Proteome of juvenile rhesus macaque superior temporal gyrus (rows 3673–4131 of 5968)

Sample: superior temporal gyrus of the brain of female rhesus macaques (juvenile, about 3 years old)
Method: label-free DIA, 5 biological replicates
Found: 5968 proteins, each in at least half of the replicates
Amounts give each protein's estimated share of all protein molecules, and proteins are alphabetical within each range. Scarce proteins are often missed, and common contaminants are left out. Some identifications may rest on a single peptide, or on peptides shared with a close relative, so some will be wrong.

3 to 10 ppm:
Immunglobulin light chain variable region (A0A0H4LJN0); A0A1D5Q0A4; A0A1D5Q1E8; A0A1D5Q4A3; A0A1D5Q539; A0A1D5Q736; A0A1D5QAG0; A0A1D5QB40; A0A1D5QB90; A0A1D5QBE1; A0A1D5QBY3; A0A1D5QE17; A0A1D5QF89; A0A1D5QGK1; A0A1D5QGM4; A0A1D5QJ08; A0A1D5QJQ3; A0A1D5QJW4; A0A1D5QKC3; A0A1D5QKY0; A0A1D5QM52; A0A1D5QNH0; A0A1D5QPG3; A0A1D5QRF0; A0A1D5QS13; A0A1D5QSN9; A0A1D5QSX5; A0A1D5QTB6.
High mobility group protein B3 (A0A1D5QTR4); A0A1D5QV89; A0A1D5QV99; A0A1D5QVC3; A0A1D5QYT5; A0A1D5QYW4; A0A1D5QZ95; A0A1D5QZU9; A0A1D5R120; A0A1D5R1M7; A0A1D5R1Z8; Large ribosomal subunit protein bL27m (A0A1D5R394); A0A1D5R4U3; A0A1D5R6V8; A0A1D5R7T5; A0A1D5R879; A0A1D5RA93; A0A1D5RAG9; A0A1D5RAI3; A0A1D5RAX2; A0A1D5RAZ4; A0A1D5RDG2; A0A1D5REJ0; A0A1D5RFU2; A0A1D5RGV4; A0A1D5RH31; A0A1D5RHW7; A0A1D5RIY4.
A0A1D5RJM4; A0A1D5RK09; 1-acylglycerol-3-phosphate O-acyltransferase ABHD5 (ABHD5); Monoacylglycerol lipase ABHD6 (ABHD6); Acyl-CoA synthetase short-chain family member 3, mitochondrial (ACSS3); ADAM metallopeptidase domain 9 (ADAM9); Double-stranded RNA-specific adenosine deaminase (ADAR); Adenylate cyclase type 9 (ADCY9); Adhesion G protein-coupled receptor B2 (ADGRB2); Acireductone dioxygenase (ADI1); Protein argonaute-1 (AGO1); 1-acyl-sn-glycerol-3-phosphate acyltransferase delta (AGPAT4); Aminoacyl tRNA synthase complex-interacting multifunctional protein 2 (AIMP2); Delta-1-pyrroline-5-carboxylate synthase (ALDH18A1); Alkaline phosphatase (ALPL); Aly/REF export factor (ALYREF); Ankyrin-1 (ANK1); Ankyrin repeat domain 46 (ANKRD46); Ankyrin repeat domain 63 (ANKRD63); Anoctamin (ANO10); AP-1 complex subunit gamma (AP1G2); AP complex subunit sigma (AP1S2); Amyloid beta precursor like protein 2 (APLP2); Apolipoprotein D (APOD); DCC-interacting protein 13-beta (APPL2); ADP ribosylation factor interacting protein 1 (ARFIP1); Rho guanine nucleotide exchange factor 4 isoform a (ARHGEF4); Rho guanine nucleotide exchange factor 6 (ARHGEF6).
Rho guanine nucleotide exchange factor 9 (ARHGEF9); E3 ubiquitin-protein ligase ARIH1 (ARIH1); Beta-arrestin-2 (ARRB2); Acid sensing ion channel subunit 2 (ASIC2); N-acetylserotonin O-methyltransferase-like protein isoform 1 (ASMTL); Autophagy-related protein 101 (ATG101); Cysteine protease (ATG4B); Autophagy protein 5 (ATG5); Attractin (ATRN); Ataxin 7-like 3B (ATXN7L3B); BTB domain and CNC homolog 1 (BACH1); Mitochondrial chaperone BCS1 (BCS1L); Brain-enriched guanylate kinase-associated protein (BEGAIN); Bridge-like lipid transfer protein family member 3A (BLTP3A); BLOC-1-related complex subunit 5 (BORCS5); Transcription factor BTF3 (BTF3); RING-type E3 ubiquitin transferase (BTN3A3); Chromosome 12 C2orf69 homolog (C12H2orf69); Transmembrane protein 263 (C12orf23); C2 calcium dependent domain containing 2 (C2CD2); Vacuolar fusion protein CCZ1 homolog-like (C7orf28B); C9orf72-SMCR8 complex subunit (C9orf72); Carbonic anhydrase-related protein 10 (CA10); Carbonic anhydrase (CA8); Calcium-binding protein 1 isoform 3 (CABP1); Guided entry of tail-anchored proteins factor (CAMLG); Calmodulin-regulated spectrin-associated protein 1 (CAMSAP1); 3-oxoacyl-[acyl-carrier-protein] reductase (CBR4).
Copper chaperone for superoxide dismutase (CCS); Membrane cofactor protein (CD46); Cell division cycle 5-like protein (CDC5L); Cyclin-dependent kinase 14 (CDK14); cyclin-dependent kinase (CDK16); cyclin-dependent kinase (CDK18); Cyclin-dependent kinase inhibitor 1B (CDKN1B); Ceramide synthase 6 (CERS6); Cilia- and flagella-associated protein 36 (CFAP36); Craniofacial development protein 1 (CFDP1); Chromodomain-helicase-DNA-binding protein 4 (CHD4); Rab proteins geranylgeranyltransferase component A (CHML); Chimaerin (CHN1); Chloride channel protein (CLCN7); Calsyntenin-3 (CLSTN3); Contactin 4 (CNTN4); COMM domain containing 9 (COMMD9); Ubiquinone biosynthesis protein (COQ9); cAMP responsive element binding protein 1 (CREB1); C-terminal-binding protein 2 (CTBP2); Cysteine-rich and transmembrane domain-containing protein 1 (CYSTM1); Disheveled-associated activator of morphogenesis 1 (DAAM1); Dephospho-CoA kinase domain-containing protein (DCAKD); DCN1-like protein (DCUN1D5); DENN domain containing 10 (DENND10); Diacylglycerol kinase (DGKE); DnaJ heat shock protein family (Hsp40) member A4 (DNAJA4); Dedicator of cytokinesis 1 (DOCK1).
diphthine methyl ester synthase (DPH5); Dolichol-phosphate mannosyltransferase subunit 1 (DPM1); Dipeptidyl peptidase 2 (DPP7); Developmentally regulated GTP binding protein 1 (DRG1); Developmentally-regulated GTP-binding protein 2 (DRG2); Delta(3)-Delta(2)-enoyl-CoA isomerase (ECI2); Endothelin receptor type B (EDNRB); EEF1A lysine methyltransferase 1 (EEF1AKMT1); EF-hand domain-containing family member A2 (EFHA2); Elongation factor like GTPase 1 (EFL1); Protein EFR3 homolog A (EFR3A); DBIRD complex subunit ZNF326 (EGK_00954); Bifunctional glutamate/proline--tRNA ligase (EGK_01643); Translin-associated protein X (EGK_02132); Double-stranded RNA-binding protein Staufen homolog 1 (EGK_02313); Endoplasmic reticulum-Golgi intermediate compartment protein (EGK_02462); Ubiquinol-cytochrome c chaperone domain-containing protein (EGK_02467); Aspartate beta-hydroxylase domain-containing protein 2 (EGK_02890); Tetratricopeptide repeat protein 38 (EGK_03165); Rabenosyn, RAB effector (EGK_03995); Phospholipase B-like (EGK_04221); non-specific serine/threonine protein kinase (EGK_04237); Translation initiation factor eIF2B subunit alpha (EGK_04328); Tensin-1 (EGK_04781); U4/U6.U5 tri-snRNP-associated 110 kDa protein (EGK_05987); Transmembrane protein 132A (EGK_06155); Thymocyte nuclear protein 1 (EGK_07118); 39S ribosomal protein L41, mitochondrial (EGK_07132).
Arachidonate 15-lipoxygenase (EGK_08045); CTD nuclear envelope phosphatase 1 (EGK_08110); Medium-chain acyl-CoA ligase ACSF2, mitochondrial (EGK_08523); RNA binding protein fox-1 homolog 3 (EGK_09053); von Willebrand factor A domain-containing protein 8 (EGK_09273); Probable cysteine--tRNA ligase, mitochondrial (EGK_09461); Serpin domain-containing protein (EGK_09754); Leucine-rich repeat and fibronectin type III domain-containing protein 1 (EGK_10594); ADF-H domain-containing protein (EGK_10595); Protein kinase C delta type (EGK_11560); Transmembrane prolyl 4-hydroxylase (EGK_11654); Tuberin (EGK_12373); AAA+ ATPase domain-containing protein (EGK_13141); Collagen alpha-1(VI) chain (EGK_13158); E3 ubiquitin-protein ligase HACE1 (EGK_15199); mitogen-activated protein kinase kinase kinase (EGK_15318); VPS10 domain-containing receptor SorCS2 (EGK_15541); Ovarian zinc finger protein (EGK_15697); receptor protein-tyrosine kinase (EGK_15853); ATP-binding cassette sub-family E member 1 (EGK_16133); Zinc finger RNA-binding protein (EGK_16402); Neurolysin, mitochondrial (EGK_16541); Family with sequence similarity 114 member A2 (EGK_17051); DDHD domain-containing protein (EGK_18195); Junctophilin-1 (EGK_19051); Catechol O-methyltransferase domain-containing protein 1 (EGK_19708); Protein deacetylase HDAC6 (EGK_20470); hypoxia-inducible factor-proline dioxygenase (EGLN1).
EH domain containing 4 (EHD4); Interferon-induced, double-stranded RNA-activated protein kinase (EIF2AK2); Eukaryotic translation initiation factor 5B (EIF5B); Engulfment and cell motility 2 (ELMO2); ER membrane protein complex subunit 3 (EMC3); ER membrane protein complex subunit 6 (EMC6); Glucose-fructose oxidoreductase domain-containing protein 2 (ENKD1); Bis(5'-adenosyl)-triphosphatase ENPP4 (ENPP4); Epoxide hydrolase (EPHX1); BTB domain containing 8 (EPHX4); Nuclease EXOG, mitochondrial (EXOG); F6PIR9; F6QTW0; F6QY71; F6RE77; F6REZ4; F6S139; F6T624; F6UGL5; F6W1N3; F6YEZ7; F6YJI3; F6YUM0; F7A4L9; F7AGN0; F7DPV1; F7DTM2; F7EBS1.
F7FGZ9; F7G9T2; F7GKC7; F7GQR6; F7H239; F7HQ29; F7HS50; Uncharacterized protein (F7HS59); F7HSJ3; F7HT67; RNA guanine-7 methyltransferase activating subunit (FAM103A1); WASH complex subunit FAM21A (FAM21A); F-box/LRR-repeat protein 2 (FBXL20); F-box protein 42 (FBXO42); Multifunctional fusion protein (FGF1); Four and a half LIM domains 2 (FHL2); Formin-2 (FMN2); FERM and PDZ domain-containing protein 1 (FRMPD1); Ferric chelate reductase 1 like (FRRS1L); FRY microtubule binding protein (FRY); G7MIC8; Lysosomal alpha-glucosidase (GAA); Gamma-aminobutyric acid receptor subunit beta-1 (GABRB1); Trifunctional purine biosynthetic protein adenosine-3 (GART); 1,4-alpha-glucan-branching enzyme (GBE1); GRIP and coiled-coil domain containing 2 (GCC2); Glutamine--fructose-6-phosphate aminotransferase [isomerizing] 1 (GFPT1); GDNF family receptor alpha-2 (GFRA2).
Gamma-glutamylaminecyclotransferase (GGACT); folate gamma-glutamyl hydrolase (GGH); GID complex subunit 8 homolog (GID8); GTPase, IMAP family member 4 (GIMAP4); Cytokine-like nuclear factor N-PAC (GLYR1); Mannose-1-phosphate guanylyltransferase regulatory subunit alpha (GMPPA); G protein-coupled receptor 162 (GPR162); Alanine aminotransferase 1 (GPT); alanine transaminase (GPT2); G protein-coupled receptor kinase (GRK3); maleylacetoacetate isomerase (GSTZ1); GTP-binding protein 1 (GTPBP1); Histone H1x (H1FX); H9FPF5; 3-hydroxyanthranilate 3,4-dioxygenase (HAAO); Intracellular hyaluronan-binding protein 4 (HABP4); Host cell factor 1 (HCFC1); Haloacid dehalogenase-like hydrolase domain-containing 5 (HDHD5); HECT-type E3 ubiquitin transferase (HECW1); Probable E3 ubiquitin-protein ligase HERC4 (HERC4); Histone H4 (HIST1H4H); Serine protease HTRA1 (HTRA1); I2CYV9; Protein-S-isoprenylcysteine O-methyltransferase (ICMT); Importin 9 (IPO9); Integral membrane protein 2 (ITM2B); Janus kinase and microtubule interacting protein 1 (JAKMIP1); Junctophilin (JPH4).
Kazrin, periplakin interacting protein (KAZN); Potassium voltage-gated channel subfamily A member 4 (KCNA4); Potassium voltage-gated channel subfamily C member 1 (KCNC1); Potassium voltage-gated channel subfamily C member 2 (KCNC2); Potassium inwardly rectifying channel subfamily J member 4 (KCNJ4); KIAA1549 (KIAA1549); Kelch domain containing 4 (KLHDC4); Galectin (LGALS8); Leucine rich repeat and Ig domain containing 2 (LINGO2); non-specific serine/threonine protein kinase (LMTK3); Aldo-keto reductase family 1 member B10 (LOC106996453); Uncharacterized protein (LOC714226); Lysophosphatidylcholine acyltransferase 1 (LPCAT1); Leucine rich repeat transmembrane neuronal 2 (LRRTM2); LUC7 like (LUC7L); Latexin (LXN); Ly-6/neurotoxin-like protein 1 (LYNX1); MHC class 1 protein (Mamu-A1); Microtubule associated protein 7 (MAP7); MAP7 domain containing 2 (MAP7D2); Stress-activated protein kinase JNK (MAPK8); Guanine nucleotide exchange factor DBS (MCF2L); Mitochondrial calcium uniporter regulator 1 (MCUR1); Myocyte enhancer factor 2D (MEF2D); Multiple epidermal growth factor-like domains protein 8 (MEGF8); Tyrosine-protein kinase Mer (MERTK); MMS19 nucleotide excision repair protein (MMS19); MAGUK p55 subfamily member 3 (MPP3).
Methylthioribose-1-phosphate isomerase (MRI1); Maestro heat like repeat family member 1 (MROH1); Large ribosomal subunit protein uL1m (MRPL1); Large ribosomal subunit protein uL10m (MRPL10); Large ribosomal subunit protein bL28m (MRPL28); Large ribosomal subunit protein mL39 (MRPL39); Large ribosomal subunit protein mL49 (MRPL49); Large ribosomal subunit protein bL9m (MRPL9); Small ribosomal subunit protein uS11m (MRPS11); Mitochondrial ribosomal protein S22 (MRPS22); Mitochondrial ribosomal protein S30 (MRPS30); 28S ribosomal protein S34, mitochondrial (MRPS34); Musashi RNA binding protein 2 (MSI2); Metastasis associated 1 family member 2 (MTA2); S-methyl-5'-thioadenosine phosphorylase (MTAP); Translation initiation factor IF-3, mitochondrial (MTIF3); Myotubularin related protein 7 (MTMR7); Multivesicular body subunit 12B (MVB12B); N-acyl-phosphatidylethanolamine-hydrolyzing phospholipase D (NAPEPLD); Asparaginyl-tRNA synthetase (NARS2); Cytoplasmic protein (NCK1); Nuclear receptor coactivator 7 isoform 2 (NCOA7); NECAP endocytosis associated 2 (NECAP2); NHS like 3 (NHSL3); NLR family CARD domain containing 3 (NLRC3); Nucleolar protein 58 (NOP58); Nitric oxide synthase (NOS1); Netrin G1 (NTNG1).
Iron-sulfur cluster transfer protein NUBPL (NUBPL); Nucleotide triphosphate diphosphatase NUDT15 (NUDT15); Neuroendocrine convertase 2 (PCSK2); Protein pelota homolog (PELO); Phosphorylase b kinase regulatory subunit (PHKA1); phosphorylase kinase (PHKG1); Pleckstrin homology-like domain family A member 3 (PHLDA3); Phosphatidylinositol glycan anchor biosynthesis class S (PIGS); Protein preY, mitochondrial (PIGY); cAMP-dependent protein kinase inhibitor (PKIA); 85/88 kDa calcium-independent phospholipase A2 (PLA2G6); 1-phosphatidylinositol 4,5-bisphosphate phosphodiesterase gamma (PLCG1); Phosphoinositide phospholipase C (PLCH2); Plasminogen (PLG); Plasminogen receptor with a C-terminal lysine (PLGRKT); Polyribonucleotide nucleotidyltransferase 1, mitochondrial (PNPT1); Polymerase delta-interacting protein 2 (POLDIP2); Tubulin--tyrosine ligase (POLR1B); Protein-serine O-palmitoleoyltransferase porcupine (PORCN); Serine/threonine-protein phosphatase (PPP1CC); Protein phosphatase 1 regulatory subunit (PPP1R12B); Protein phosphatase 1 regulatory subunit 16A (PPP1R16A); Prolactin regulatory element-binding protein (PREB); Phosphatidylinositol 3,4,5-trisphosphate-dependent Rac exchanger 1 protein (PREX1); Protein arginine N-methyltransferase 2 (PRMT2); Pre-mRNA-splicing factor 38A (PRPF38A); Pre-mRNA-processing-splicing factor 8 (PRPF8); Proline-rich protein 7 (PRR7).
Phosphatidylserine synthase (PTDSS1); 6-pyruvoyl tetrahydrobiopterin synthase (PTS); Pyrroline-5-carboxylate reductase (PYCR2); Queuosine 5'-phosphate N-glycosylase/hydrolase (QNG1); Ras-related protein Rab-19 (RAB19); small monomeric GTPase (RAB2B); RAB, member of RAS onco family like 2B (RABL2B); Rab-like protein 3 (RABL3); Ran-binding protein 6 (RANBP6); Ras GTPase-activating protein 1 (RASA1); Raftlin-2 (RFTN2); Regulator of G protein signaling 14 (RGS14); Protein XRP2 (RP2); Replication protein A 32 kDa subunit (RPA2); Regulation of nuclear pre-mRNA domain-containing protein (RPRD1A); Deoxynucleoside triphosphate triphosphohydrolase SAMHD1 (SAMHD1); NAD(+) hydrolase SARM1 (SARM1); Kelch-like protein 22 (SCARF2); Sodium channel protein (SCN3A); Sodium channel protein (SCN8A); Secernin-2 (SCRN2); SCY1-like protein 2 (SCYL2); Syndecan (SDC4); Nucleoporin SEH1 (SEH1L); Selenoprotein H (SELENOH); Glia-derived nexin (SERPINE2); Plasma protease C1 inhibitor (SERPING1); protein-histidine N-methyltransferase (SETD3).
Splicing factor 3A subunit 3 (SF3A3); Small G protein signaling modulator 2 (SGSM2); Leucine-rich repeat protein SHOC-2 (SHOC2); Sirtuin 3 (SIRT3); Superkiller complex protein 8 (SKIC8); Solute carrier family 22 member 6 (SLC22A6); Mitochondrial adenyl nucleotide antiporter SLC25A24 (SLC25A24); High affinity cationic amino acid transporter 1 (SLC7A1); Sarcolemmal membrane-associated protein (SLMAP); Sphingomyelin phosphodiesterase (SMPD1); U5 small nuclear ribonucleoprotein 200 kDa helicase (SNRNP200); Sorting nexin-15 (SNX15); Sorting nexin (SNX9); Vinexin (SORBS3); Spermatogenesis-associated protein 2-like protein (SPATA2L); Sprouty-related, EVH1 domain-containing protein 2 (SPRED2); Sequestosome-1 (SQSTM1); Signal recognition particle 72 (SRP72); FACT complex subunit SSRP1 (SSRP1); StAR related lipid transfer domain containing 10 (STARD10); Steroid sulfatase (STS); Synaptotagmin 11 (SYT11); Synaptotagmin-17 (SYT17); Serine/threonine-protein kinase TAO2 (TAOK2); Threonine--tRNA ligase, mitochondrial (TARS2); TBC1 domain family member 15 (TBC1D15); Teneurin-3 (TENM3); dual-specificity kinase (TESK1).
Transcription factor CP2 (TFCP2); Transferrin receptor protein 1 (TFRC); Transforming growth factor beta receptor associated protein 1 (TGFBRAP1); Thrombospondin type-1 domain-containing protein 7A (THSD7A); Delta(14)-sterol reductase TM7SF2 (TM7SF2); Transmembrane protein 106B (TMEM106B); Transmembrane protein 126B (TMEM126B); Dolichyl-diphosphooligosaccharide-protein glycosyltransferase subunit TMEM258 (TMEM258); Phosphatidylinositol-4,5-bisphosphate 4-phosphatase (TMEM55B); Transmembrane protein 63B (TMEM63B); Transmembrane protein 87A (TMEM87A); Transmembrane protein 9 (TMEM9); Transmembrane protein 94 (TMEM94); Translocase of outer mitochondrial membrane 40 like (TOMM40L); TP53-binding protein 1 (TP53BP1); Tetraspanin-13 (TSPAN13); Testis-specific Y-encoded-like protein 5 (TSPYL5); Tetratricopeptide repeat protein 19, mitochondrial (TTC19); Tubulin tyrosine ligase like 12 (TTLL12); Tubby-like protein (TUB); Ubiquitin-conjugating enzyme E2 G1 (UBE2G1); Ubiquitin-like domain-containing CTD phosphatase 1 (UBLCP1); Ubiquilin-4 (UBQLN4); Nucleolar transcription factor 1 (UBTF); Ubiquitin carboxyl-terminal hydrolase (UCHL3); Vesicle-associated membrane protein 7 (VAMP7); Vacuolar protein sorting-associated protein 26C (VPS26C); VPS39 subunit of HOPS complex (VPS39).
von Willebrand factor A domain-containing protein 5A (VWA5A); Tryptophan--tRNA ligase, mitochondrial (WARS2); WAS protein family homolog 1 (WASH1); WD repeat and FYVE domain-containing protein 3 (WDFY3); WD repeat domain 54 (WDR54); ATPase WRNIP1 (WRNIP1); Exportin-T (XPOT); YTH domain-containing family protein (YTHDF3); Zinc finger CCCH domain-containing protein 14 (ZC3H14); Protein ZNF365 isoform A (ZNF365); Zinc finger protein ZPR1 (ZPR1).